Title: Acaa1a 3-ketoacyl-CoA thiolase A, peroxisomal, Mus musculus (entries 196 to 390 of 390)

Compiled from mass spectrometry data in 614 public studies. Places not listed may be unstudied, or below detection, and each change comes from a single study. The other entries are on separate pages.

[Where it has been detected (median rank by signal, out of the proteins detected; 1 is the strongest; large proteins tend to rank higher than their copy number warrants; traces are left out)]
cultured hippocampal neurons: rank 1400 of 4400 (1 study)
pancreas: rank 1700 of 7000 (3 studies, 1100 to 1900)
skeletal muscle: rank 1200 of 3500 (12 studies, middle half 1100 to 1500)
NIH-3T3 cells: rank 1600 of 5700 (5 studies, 1000 to 4200)
cecal submucosal edema: rank 950 of 2100 (1 study)
Ba/F3 cells: rank 1500 of 4900 (1 study)
Hoxb8-derived neutrophils: rank 1300 of 3900 (1 study)
cortex: rank 1600 of 5400 (2 studies, 1500 to 1600)
heart left ventricle: rank 1300 of 3900 (4 studies, 610 to 1700)
aortic arch: rank 950 of 1900 (2 studies, 680 to 1200)
striatum: rank 1800 of 6700 (4 studies, 1200 to 2900)
neural progenitor cells: rank 1400 of 4000 (2 studies, 470 to 2300)
hepatocellular carcinoma tumor: rank 760 of 1100 (1 study)
mammary xenograft tumor (Homo sapiens with Mus musculus): rank 2100 of 8100 (1 study)
Hoxb8-FL cells: rank 1200 of 2600 (1 study)
MEF cells: rank 1700 of 5100 (1 study)
glomerulus: rank 1500 of 4200 (3 studies, 1400 to 1700)
hippocampus: rank 1600 of 4600 (28 studies, middle half 1300 to 1800)
thalamus: rank 2200 of 8800 (1 study)
cerebral cortex: rank 1600 of 4300 (7 studies, 1200 to 1900)
inhibitory forebrain neurons: rank 1500 of 3800 (1 study)
Hepa 1-6 cells: rank 1900 of 6100 (2 studies, 1700 to 2200)
B16-F10 cells: rank 2100 of 7400 (1 study)
corpus callosum: rank 1800 of 5100 (2 studies, 1200 to 2300)
calvaria: rank 1700 of 4600 (1 study)
spinal cord: rank 1500 of 3400 (4 studies, 940 to 1800)
lens: rank 1400 of 3100 (2 studies, 1100 to 1700)
LSK hematopoietic stem and progenitor cells: rank 1000 of 1500 (1 study)
lymph node T cells: rank 2300 of 7000 (1 study)
frontal cortex: rank 1800 of 4200 (1 study)
Th17 cells: rank 1900 of 4600 (2 studies, 790 to 3000)
colon (Mus musculus with Citrobacter rodentium): rank 2000 of 4700 (1 study)
muscle: rank 1700 of 3500 (1 study)
gastrocnemius muscle: rank 1800 of 3800 (4 studies, 1300 to 2100)
kidney glomerulus: rank 2800 of 8800 (1 study)
MH22a cells: rank 2400 of 6300 (1 study)
pancreatic ductal adenocarcinoma xenograft (Homo sapiens with Mus musculus): rank 1600 of 2800 (1 study)
Hoxb8 progenitor cells: rank 2100 of 4800 (1 study)
blood basophils: rank 1900 of 3700 (1 study)
nucleus pulposus: rank 2100 of 4300 (1 study)
quadriceps muscle: rank 1800 of 3100 (3 studies, 1200 to 2100)
cortical astrocytes: rank 2600 of 6500 (1 study)
glomeruli: rank 3500 of 9700 (1 study)
NSC-34 cells: rank 2900 of 6300 (1 study)
Neuro-2a cells: rank 2700 of 5200 (2 studies, 1900 to 3400)
midbrain: rank 2700 of 5100 (1 study)
hippocampal graft (Homo sapiens with Mus musculus): rank 4100 of 7600 (1 study)

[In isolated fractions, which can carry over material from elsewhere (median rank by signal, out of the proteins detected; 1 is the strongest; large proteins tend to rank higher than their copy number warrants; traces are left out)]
liver, nuclear extract: rank 28 of 6500 (1 study)
liver, mitochondria: rank 47 of 1600 (9 studies, middle half 43 to 180)
kidney, nuclear extract: rank 120 of 7200 (1 study)
bone marrow-derived dendritic cells, phagosomes: rank 76 of 2300 (1 study)
J774 macrophages, light membranes: rank 140 of 3100 (1 study)
placenta, extracellular vesicles: rank 97 of 1200 (1 study)
bone marrow, membranes: rank 310 of 8500 (1 study)
lung, nuclear extract: rank 290 of 7400 (1 study)
GT1-7 cells, mitochondria: rank 250 of 3400 (1 study)
liver, membranes: rank 280 of 3500 (1 study)
C2C12 cells, cytoplasm: rank 420 of 6900 (1 study)
RAW264.7 osteoclast-like cells, extracellular vesicles: rank 130 of 610 (1 study)
GT1-7 cells, light organelle pellet: rank 310 of 3500 (1 study)
liver, cytoplasm: rank 470 of 6600 (1 study)
gonadal white adipocytes, culture medium: rank 570 of 6900 (1 study)
liver, extracellular matrix: rank 380 of 2800 (1 study)
brain microvessels, microvascular fragments: rank 720 of 9100 (1 study)
brown adipose tissue, mitochondria: rank 280 of 1200 (5 studies, 200 to 910)
pancreas, soluble fraction: rank 560 of 4000 (1 study)
liver, nucleus: rank 480 of 2800 (1 study)
small intestinal epithelial cells, membranes: rank 750 of 6400 (1 study)
heart, mitochondria: rank 460 of 2000 (3 studies, 150 to 510)
striatum, synaptosomes: rank 950 of 7800 (1 study)
hepatic stellate cells, membranes: rank 670 of 3900 (1 study)
mesothelial cells, cytosol: rank 560 of 2600 (1 study)
brain, membranes: rank 690 of 3900 (3 studies, 380 to 820)
brain, synaptic vesicles: rank 620 of 3100 (1 study)
MH-S cells, extracellular vesicles: rank 750 of 4300 (1 study)
cortical neurons, membranes: rank 550 of 1900 (1 study)
primary hepatocytes, insoluble fraction: rank 590 of 2200 (1 study)
brown adipocytes, mitochondria: rank 720 of 3200 (1 study)
hippocampus, FACS-sorted mossy fiber synaptosomes: rank 630 of 2400 (1 study)
cerebellum, synaptic membranes: rank 710 of 3000 (1 study)
primary myoblasts, cytoplasm: rank 800 of 3800 (1 study)
retina, membranes: rank 840 of 4200 (1 study)
kidney, extracted fraction: rank 680 of 2300 (1 study)
hippocampus, synaptic membranes: rank 800 of 2900 (1 study)
intestinal organoids, mitochondria: rank 790 of 2700 (1 study)
retina photoreceptor segments, photoreceptor segments: rank 850 of 3000 (1 study)
cerebral cortex, synaptosomes: rank 1300 of 6400 (2 studies, 950 to 1600)
embryonic stem cells, nucleus: rank 1100 of 4200 (1 study)
heart left ventricle, soluble fraction: rank 1100 of 3800 (1 study)
gastrocnemius muscle, soluble fraction: rank 1200 of 4300 (1 study)
lung, extracellular vesicles: rank 1100 of 3600 (1 study)
hippocampus, synaptosomes: rank 1400 of 5000 (3 studies, 1000 to 1400)

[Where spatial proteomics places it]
peroxisome: E14TG2a cells

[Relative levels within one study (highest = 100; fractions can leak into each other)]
liver mitochondria 100, kidney mitochondria 16, heart mitochondria 3, brown adipose tissue mitochondria 2
germinal vesicle oocytes 100, 1-cell embryo 95, 8-cell embryo 89, metaphase II oocytes 88, down to blastocyst 30
liver 100, kidney 76, brain 39
lung 100, kidney 98, spleen 19, thymus 19
late 2-cell embryo 100, late 1-cell embryo 89, morula 89, 4-cell embryo 88, down to blastocyst 42
liver 100, kidney 67, brain 22
gonadal adipose tissue 100, kidney 97, liver 93, subcutaneous white adipose tissue 58, down to skeletal muscle 10
paw skin 100, dorsal root ganglion 89, sciatic nerve 87, dorsal spinal cord 48
fractions of 4T1 cells: 2800 g pellet 100, blebbisomes 66, large extracellular vesicles 50, motile vesicles 30, down to small extracellular vesicles 4

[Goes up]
high-fat diet vs normal chow diet — aorta arch of adult male Ldlr-/- mice — 1.5x (n=5)
voluntary wheel running vs sedentary, male mice at ZT4 — biceps femoris muscle of young mice — 1.5x (n=3)
Compound 27 Elovl1 inhibitor (7 days) vs vehicle — membrane fraction of bone marrow cells from INR leukemic mice co-cultured with bone marrow endothelial cells — 1.7x (n=3)
Emc3 knockout vs floxed control — brown adipose tissue of mice — 3.2x (n=3)
CYLD-deficient vs wild-type, day 3 of reprogramming — mouse embryonic fibroblasts and early iPSC colonies during reprogramming with Yamanaka factors — 1.6x (n=3)
50 nM rapamycin (40 h) vs DMSO in Ctu1 knockout cells — mouse EPP2 pancreatic cancer cells with doxycycline-induced Cas9 — 1.5x (n=5)
Rbm20 P635L knock-in vs wild type — NP-40 soluble fraction of left ventricles of 14-17 week old mice — 1.4x (n=6)
Rbm20 R636Q knock-in vs wild type — NP-40 soluble fraction of left ventricles of 14-17 week old mice — 1.6x (n=6)
Nrf2 knockout vs wild type — hippocampus of mice — 1.5x (n=6)
day 4 neutrophils vs day 0 progenitors, control cells — neutrophils differentiated from mouse Hoxb8 cells for 4 days vs mouse Hoxb8 cell-derived progenitors, before differentiation — 2.1x (n=3)
differentiated enterocyte-like state (Wnt inhibition with IWP-2) vs crypt-like state (Wnt stimulation with CHIR99021) — mini-gut organoids grown from mouse Lgr5+ intestinal stem cells in Matrigel — 5.1x (n=3)
differentiated (Wnt inhibition, IWP-2) vs crypt-like (Wnt stimulation, CHIR99021) — mini-gut organoids grown in Matrigel from mouse Lgr5+ intestinal stem cells — 5.1x (n=3)
AEP knockout vs wild type — kidney lysosomal fractions of mice — 2.8x (n=3)
4 weeks vs 1 week of age — kidney of C57BL/6J mice — 1.9x (n=10)
Coasy ASO vs control ASO, both on CDAHFD — liver of mice — 1.8x (n=6)
IMT vs vehicle, both on a chow diet — liver tissue of adult male C57BL/6N mice on a chow diet — 1.9x (n=3)
high-fat diet vs chow diet, both vehicle-treated — liver tissue of adult male C57BL/6N mice on a high-fat diet vs liver tissue of adult male C57BL/6N mice on a chow diet — 2x (n=3)
IMT vs vehicle, both on a chow diet — ultrapure mitochondria isolated from liver of adult male C57BL/6N mice on a chow diet — 2x (n=3)
IMT vs vehicle, both on a high-fat diet — ultrapure mitochondria isolated from liver of adult male C57BL/6N mice on a high-fat diet — 1.9x (n=3)
hepatocyte GR knockout vs GFP control, unfed at zeitgeber time 12 — liver of adult Nr3c1 fl/fl mice — 2.1x (n=6)
hepatocyte GR knockout vs GFP control, fed at zeitgeber time 14 — liver of adult Nr3c1 fl/fl mice — 2.1x (n=5)
hepatocyte GR knockout vs GFP control, fed at zeitgeber time 18 — liver of adult Nr3c1 fl/fl mice — 2x (n=6)
advanced NASH (fibrotic) vs normal — liver of mice — 1.6x (n=8)
Western diet with sugar water vs low-fat control diet — liver of adult male B6129SF1/J mice — 6.4x (n=10)
lanifibranor (30 mg/kg, 21 days) vs vehicle — liver of female Lal-/- (lysosomal acid lipase-deficient) mice — 4.6x (n=4)
hepatocyte-specific Atg7 knockout vs control — cytoplasmic fraction of livers from 3-month-old C57BL/6 mice — 1.6x
hepatocyte Atg7 knockout with p62 S351A vs control — cytoplasmic fraction of livers from 3-month-old C57BL/6 mice — 2.1x
fast food-mimicking diet vs low-fat diet, both at 22 °C for 16 weeks — liver of adult male mice — 1.7x (n=6)
fast food-mimicking diet vs low-fat diet, both at 22 °C for 24 weeks — liver of adult male mice — 1.7x (n=6)
high-fat diet vs low-fat diet — liver of mice — 1.7x (n=5)
poly(I:C) (10 µg/ml, 24 h) vs untrained — macrophages differentiated in culture from mouse Hoxb8 progenitors with M-CSF — 1.6x (n=4)
postnatal day 5 vs day 2 — oocytes isolated from mouse ovaries — 5x (n=6)
postnatal day 10 vs day 5 — oocytes isolated from mouse ovaries — 1.6x (n=6)
beta-cell Vps41 knockout vs floxed control — pancreatic islets of female mice — 1.8x (n=3)
beta-cell Atg7 knockout vs littermate control — islets of Langerhans from young adult mice — 1.3x (n=3)
24 h 2D culture of primary hepatocytes vs whole liver — primary hepatocytes isolated from liver of adult male C57BL/6NTac mice and 2D-cultured vs liver of adult male C57BL/6NTac mice — 2.2x (n=8)
DMXAA (4 h) vs DMSO — serum-free conditioned medium of mouse RAW264.7 macrophage cells — 2x (n=3)
cold (5 °C) vs thermoneutral (30 °C), 3 weeks — subcutaneous white adipose tissue of male C57BL/6J mice — 1.6x (n=5)
Mov10l1 conditional knockout vs littermate control — testes of adult mice — 1.8x (n=5)

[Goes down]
activated vs naive — primary B cells from mouse lymph nodes — 1.6x (n=3)
anti-IgM + anti-CD40 + IL-4 (40 h) vs naive — B cells purified from lymph nodes of adult C57BL/6 mice — 1.6x (n=3)
anti-IgM + IL-4 (40 h) vs naive — B cells purified from lymph nodes of adult C57BL/6 mice — 1.6x (n=3)
blastocyst vs full-grown oocyte — blastocysts from C57BL/6J female x PWK/PhJ male mice, cultured in vitro from 8-cell embryos vs full-grown oocytes of C57BL/6J female mice — 2.2x (n=2)
CPT1 inhibitor vs none, both under mTOR inhibitor for 2 days — single pre-implantation mouse embryos — 4.7x (n=5)
CPT1 inhibitor vs none, both under mTOR inhibitor for 5 days — single pre-implantation mouse embryos — 5.5x (n=4)
Pex2 knockout vs control — brainstem of 10-day-old mice — 1.7x (n=5)
high-fat diet vs normal chow diet — interscapular brown adipose tissue of mice — 1.4x (n=4)
CD3/CD28 stimulation for 48 h vs not stimulated, Foxk1 knockout — CD8+ T cells from wild-type mice — 1.8x (n=4)
Usp30 knockout vs wild type, IL-2 maintained — in vitro activated cytotoxic T lymphocytes from mouse, maintained in IL-2 — 1.8x (n=4)
Usp30 knockout vs wild type, both restimulated with anti-CD3 for 4.5 h — in vitro activated cytotoxic T lymphocytes from mouse, maintained in IL-2 — 1.5x (n=4)
Usp30 knockout vs wild type, both restimulated with anti-CD3 for 4.5 h plus cycloheximide — in vitro activated cytotoxic T lymphocytes from mouse, maintained in IL-2 — 1.9x (n=4)
day 3 vs day 0 of reprogramming, wild-type — mouse embryonic fibroblasts and early iPSC colonies during reprogramming with Yamanaka factors — 1.7x (n=3)
day 3 vs day 0 of reprogramming, CYLD-deficient — mouse embryonic fibroblasts and early iPSC colonies during reprogramming with Yamanaka factors — 1.8x (n=3)
epiblast-like cells (48 h differentiation) vs naive embryonic stem cells, both wild type — epiblast-like cells differentiated for 48 h from mouse J1 embryonic stem cells vs naive mouse J1 embryonic stem cells cultured in 2i/LIF — 1.8x (n=3)
4 weeks high-fat diet then 4 weeks chow vs 8 weeks regular chow — epididymal visceral white adipose tissue of mice — 1.7x (n=5)
LPS (24 h) vs untreated — immortalized mouse macrophages (wild type) — 1.6x (n=3)
LPS (24 h) vs untreated, in MARCKS knockout cells — immortalized mouse macrophages with CRISPR MARCKS knockout — 1.6x (n=3)
unilateral ureteral obstruction vs sham operation — kidney of adult mice — 2.7x (n=5)
DEN-induced tumor vs saline-treated liver — mitochondria isolated from liver of adult C3H/HeJ mice — 1.6x (n=8)
SEKI melanoma xenograft cachexia vs tumour-free controls, females — liver of BALB/c nude mice — 1.3x (n=2)
CCl4 vs olive oil control — liver of male C57BL/6 mice — 1.4x (n=3)
MYC-driven hepatocellular carcinoma (MYC on) vs normal liver (MYC off) — liver of LAP-tTA/tetO-MYC mice — 23x (n=9)
liver-specific Lonp1 knockout vs wild type — liver of mice — 1.8x (n=3)
arachidonic acid-rich ARASCO oil diet vs standard HFFC diet, in Faah S268D knock-in mice — liver of adult mice fed a high-fat, high-fructose, high-cholesterol (HFFC) diet — 1.7x (n=7)
monocytic MDSC vs TAM — purified monocytic myeloid-derived suppressor cells differentiated ex vivo from bone marrow of C57BL/6 mice vs ex vivo differentiated bone marrow-derived myeloid cells of C57BL/6 mice cultured in B16F0-MCSF conditioned medium — 2.3x (n=3)
valinomycin vs vehicle — mouse NIH-3T3 fibroblasts — quantified only in DMSO control (n=3)
postnatal day 15 vs day 10 — oocytes isolated from mouse ovaries — 2x (n=6)

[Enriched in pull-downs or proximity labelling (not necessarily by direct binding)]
FLAG-Egr1-uORF pull-down vs NIF control pull-down, without cLTP — anti-FLAG pull-downs from cultured mouse primary neurons — 5x (n=3)
FLAG-Egr1-uORF pull-down vs NIF control pull-down, with 1 h cLTP — anti-FLAG pull-downs from cultured mouse primary neurons — 5.3x (n=3)

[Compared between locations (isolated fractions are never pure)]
MoVes vs small EVs — extracellular vesicles from mouse 4T1 breast cancer cells — 7.6x higher (n=3)
MoVes vs large EVs — extracellular vesicles from mouse 4T1 breast cancer cells — 1.9x lower (n=3)
pericentric heterochromatin vs whole nuclei, brain — Mus musculus brain — quantified only in brain nuclei (n=3)
GFP-positive interneurons vs GFP-negative cells, both sham — Mus musculus — 1.9x higher (n=6)
cTECs vs mTECs — Mus musculus — 1.3x higher (n=3)
distal vs proximal colon epithelium — Mus musculus — 1.6x lower (n=4)
dorsal spinal cord vs dorsal root ganglia — Mus musculus — 1.8x lower (n=6)
heart vs brown adipose tissue — Mus musculus mitochondria — 1.8x higher (n=5)
heart vs skeletal muscle mitochondria, fed — Mus musculus mitochondria — 6.4x higher (n=5)
kidney vs liver — Mus musculus mitochondria — 6.2x lower (n=5)
kidney vs brain — Mus musculus — 1.9x higher (n=2)
kidney vs brain — Mus musculus — 3x higher (n=2)
kidney vs liver, ZT4 — Mus musculus nuclear extract — 3.4x lower (n=3)
kidney vs liver, ZT10 — Mus musculus nuclear extract — 4x lower (n=3)
Lgr5-high cells vs Lgr5-low cells — Mus musculus — 2.3x lower (n=12)
liver vs heart — Mus musculus mitochondria — 30x higher (n=5)
lobule layer 8 vs lobule layer 1 — hepatocytes sorted by CD73 and E-cadherin from mouse liver — 2.3x lower (n=5)
liver vs brain — Mus musculus — 2.6x higher (n=2)
liver vs brain — Mus musculus — 4.5x higher (n=2)
lung vs liver, ZT7 — Mus musculus nuclear extract — 5x lower (n=3)
lung vs liver, ZT10 — Mus musculus nuclear extract — 8.8x lower (n=3)
epithelial cell-enriched fraction vs whole jejunum tissue — Mus musculus — 2.5x higher (n=9)
TIS vs parental cell lysate — Mus musculus T-cell blasts — 4.8x lower (n=3)
TIS vs parental cell lysate — Mus musculus T-cell blasts — 3.6x lower (n=3)